== TG 62:11 ==

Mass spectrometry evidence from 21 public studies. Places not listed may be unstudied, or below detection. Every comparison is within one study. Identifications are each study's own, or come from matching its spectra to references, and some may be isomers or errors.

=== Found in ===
liver (Mus musculus) — 5 studies
blood plasma (Homo sapiens) — 3 studies
blood serum (Homo sapiens) — 2 studies
skeletal muscle (Danio rerio) — 1 study
GSC 8-11 cells (Homo sapiens) — 1 study
BT-549 cells (Homo sapiens) — 1 study
prostate (Homo sapiens) — 1 study
Hep3B cells (Homo sapiens) — 1 study
retina (Mus musculus) — 1 study
cerebral cortex (Mus musculus) — 1 study
skeletal muscle (Mus musculus) — 1 study
kidney (Mus musculus) — 1 study
heart (Mus musculus) — 1 study
blood serum (Mus musculus) — 1 study
blood plasma (Rattus norvegicus) — 1 study
supraspinatus muscle (Rattus norvegicus) — 1 study
blood serum (Rattus norvegicus) — 1 study

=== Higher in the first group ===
serum of adult mice | fasted vs fed in TgL mice after tamoxifen | 1.8x (n=4)
left supraspinatus muscle of rats | 10 days after rotator cuff tear vs before tear | 2.7x (n=5)
left supraspinatus muscle of rats | 30 days after rotator cuff tear vs before tear | 2.2x (n=5)
left supraspinatus muscle of rats | 60 days after rotator cuff tear vs before tear | 4.6x (n=5)

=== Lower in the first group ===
plasma of female mice with experimental autoimmune encephalomyelitis | lauric acid-rich diet vs normal chow, both with vehicle | 12x (n=9)